Small-molecule concentrations in pooled human reference urine

A commercial pool of human urine was prepared as a reference material for untargeted metabolomics. Aliquots were mixed with acetonitrile to precipitate proteins and analyzed by reversed-phase liquid chromatography–mass spectrometry in positive mode. Concentrations were reported for a defined set of identified metabolites.

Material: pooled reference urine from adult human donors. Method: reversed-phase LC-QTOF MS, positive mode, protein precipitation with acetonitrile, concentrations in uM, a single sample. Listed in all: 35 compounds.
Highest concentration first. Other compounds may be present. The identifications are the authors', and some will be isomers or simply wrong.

Creatinine; Glycine; Taurine; Phenylacetylglutamine; Lactic acid; Histidine; 2-Hydroxyphenylacetic acid; Alanine; Serine; Threonine; Glutamic acid; Lysine; Tryptophan; Phenylalanine; Indoleacetic acid; Threonic acid; Asparagine; Tyrosine; Benzoic acid; Carnosine; Valine; Aspartic acid; Ornithine; Proline; Glutamine; Arginine; Glutaric acid; Methionine; GABA.
Hypoxanthine; Suberic acid; Sebacic acid; Leucine or Isoleucine; Kynurenic acid; Xanthurenic acid.

Creatinine dominates by a wide margin, as expected for urine, with pyruvic acid, glycine, taurine and phenylacetylglutamine next. Phenylacetylglutamine forms when phenylacetate made by gut bacteria from phenylalanine is conjugated to glutamine. Branched-chain amino acids such as valine and leucine/isoleucine are far lower than glycine or histidine, in line with efficient reabsorption of most amino acids by the kidney.